## ATP5IF1 ATPase inhibitor, mitochondrial, Sus scrofa

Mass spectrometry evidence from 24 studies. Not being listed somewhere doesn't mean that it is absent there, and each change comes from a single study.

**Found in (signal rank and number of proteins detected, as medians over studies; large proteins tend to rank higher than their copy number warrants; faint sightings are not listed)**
• left ventricle | rank 120 of 5000 (1 study)
• left atrium | rank 150 of 5200 (1 study)
• right ventricle | rank 190 of 5000 (1 study)
• right atrium | rank 220 of 5200 (1 study)
• jejunum | rank 190 of 3500 (1 study)
• ileum | rank 200 of 3300 (1 study)
• duodenum | rank 270 of 3500 (1 study)
• distal colon | rank 320 of 3200 (1 study)
• stomach pylorus | rank 320 of 3000 (1 study)
• cecum | rank 350 of 3500 (1 study)
• skeletal muscle | rank 180 of 780 (1 study)
• longissimus dorsi muscle | rank 540 of 5100 (1 study)
• proximal colon | rank 510 of 3500 (1 study)
• sperm | rank 480 of 1700 (1 study)
• heart | rank 550 of 1700 (1 study)
• pancreatic ductal organoids | rank 1200 of 8300 (1 study)
• muscle satellite cells | rank 740 of 2700 (1 study)
• endometrium | rank 1200 of 5100 (1 study)
• sperm | rank 730 of 1800 (1 study)
• cerebral cortex | rank 1300 of 4600 (1 study)
• fermented sausage (Sus scrofa with Lactococcus lactis) | rank 840 of 1900 (1 study)
• heart left ventricle | rank 1300 of 3500 (1 study)
• pancreas | rank 1700 of 6500 (2 studies, 1500 to 1900)
• blood plasma | rank 690 of 1000 (1 study)
• WSL cells | rank 1400 of 3600 (1 study)
• kidney | rank 1400 of 3300 (1 study)
• heart | rank 920 of 1400 (1 study)
• anterior pituitary cells | rank 2100 of 6400 (1 study)
• granulosa cells | rank 2000 of 4300 (1 study)
• airway leukocytes | rank 1500 of 2400 (1 study)
• liver | rank 3200 of 5600 (1 study)
• caudate nucleus | rank 3200 of 5100 (1 study)

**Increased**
• postnatal day 1 vs adult, in liver microsomes of Göttingen minipigs: 2.4× (n=4)
• gestational day 108 vs adult, in liver microsomes of Göttingen minipigs: 2.9× (n=4)

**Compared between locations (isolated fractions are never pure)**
• jejunum vs proximal colon, in gastrointestinal mucus of adult pig: 1.4× higher (n=3)